Title: cheA – Chemotaxis protein CheA in Burkholderia cenocepacia

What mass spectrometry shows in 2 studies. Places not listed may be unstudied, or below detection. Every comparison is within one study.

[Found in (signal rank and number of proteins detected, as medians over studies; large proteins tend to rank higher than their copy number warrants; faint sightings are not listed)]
• cultured cells  no. 590 of 3200 (2 studies, 300 to 880)

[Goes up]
• Burkholderia cenocepacia K56-2 whole cells grown in LB | pglL complemented vs pglL deletion | 2.5-fold (n=5)

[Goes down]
• Burkholderia cenocepacia K56-2 whole cells grown in LB | pglL deletion vs wild type | 4.2-fold (n=5)
• Burkholderia cenocepacia K56-2 whole cells grown in LB | OGC deletion vs wild type | 13-fold (n=5)
• Burkholderia cenocepacia K56-2 whole cells grown in LB | pglL and OGC double deletion vs wild type | 6.1-fold (n=5)
• Burkholderia cenocepacia K56-2 cells | pglL deletion vs wild type | 2.1-fold (n=4)
• Burkholderia cenocepacia K56-2 cells | fliF deletion vs wild type | 3.6-fold (n=4)